Title: Danio rerio Glutamine synthetase (glulb)

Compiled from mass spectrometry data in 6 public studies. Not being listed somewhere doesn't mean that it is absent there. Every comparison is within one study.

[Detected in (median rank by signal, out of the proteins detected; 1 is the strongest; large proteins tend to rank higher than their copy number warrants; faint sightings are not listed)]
• medulla oblongata: rank 130 of 580 (1 study)
• tectum and habenula: rank 270 of 720 (1 study)
• telencephalon: rank 300 of 700 (1 study)
• endothelial cells: rank 810 of 2000 (1 study)
• eye: rank 1400 of 2700 (1 study)
• embryo: rank 1700 of 3800 (1 study)
• larval trunk: rank 2700 of 6800 (1 study)

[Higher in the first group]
• zebrafish PAC2 embryonic cell line cultured cells | day 14 (stationary phase) vs day 8 (exponential phase) | 2.1-fold (n=4)
• zebrafish PAC2 embryonic cell line cultured cells | day 18 (early stationary phase) vs day 7 (mid-exponential phase) | 1.6-fold (n=3)